# hirip3.S (HIRA-interacting protein 3), Xenopus laevis

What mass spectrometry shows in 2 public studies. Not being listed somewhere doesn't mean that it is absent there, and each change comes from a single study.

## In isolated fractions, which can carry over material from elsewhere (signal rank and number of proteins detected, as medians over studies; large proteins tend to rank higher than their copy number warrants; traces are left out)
* egg extract, chromatin	rank 230 of 1200 (1 study)

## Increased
* UV-C (2000 J/m2) treated vs untreated sperm chromatin, both in mock-depleted extract — chromatin-bound proteins from sperm chromatin incubated in Xenopus laevis egg extract — 3.3-fold (n=4)

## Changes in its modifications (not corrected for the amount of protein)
* S128 phosphorylation (A0A8J0U4X1): Gwl depletion vs control antibody, 4 h after germinal vesicle breakdown — progesterone-matured Xenopus laevis oocytes injected with HA-TRIM21 mRNA — 6-fold lower (n=5)
* S129 phosphorylation (A0A8J0U4X1): Gwl depletion vs control antibody, 4 h after germinal vesicle breakdown — progesterone-matured Xenopus laevis oocytes injected with HA-TRIM21 mRNA — 11-fold lower (n=5)
* S328 phosphorylation (A0A8J0U4X1): Gwl depletion vs control antibody, 4 h after germinal vesicle breakdown — progesterone-matured Xenopus laevis oocytes injected with HA-TRIM21 mRNA — 4.1-fold higher (n=5)